# Gallus gallus KPNA6, Importin subunit alpha [F7B5S0]

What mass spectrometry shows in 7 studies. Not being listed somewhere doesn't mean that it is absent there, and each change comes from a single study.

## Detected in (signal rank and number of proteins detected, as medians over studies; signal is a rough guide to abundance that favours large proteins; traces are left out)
brain [rank 1200 of 6300 (1 study)]
midbrain [rank 1400 of 5800 (1 study)]
DT40 cells [rank 1600 of 5100 (2 studies, 1000 to 2200)]
liver [rank 1800 of 5300 (1 study)]
chondrogenic micromass culture [rank 3700 of 5900 (1 study)]

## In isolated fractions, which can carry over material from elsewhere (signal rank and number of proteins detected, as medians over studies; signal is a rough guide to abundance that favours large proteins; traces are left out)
DT40 cells, chromatin [rank 940 of 5700 (1 study)]

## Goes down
chondrogenic micromass cultures from chicken embryonic limb bud chondroprogenitor cells | day 6 vs day 1 of chondrogenic culture | 2.7× (n=3)

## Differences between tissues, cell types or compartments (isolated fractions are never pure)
Gallus gallus embryo cells | migrasomes (collagen) vs cell body | 1.5× lower (n=3)
Gallus gallus embryo cells | migrasomes (trypsin) vs cell body | 1.7× lower (n=2)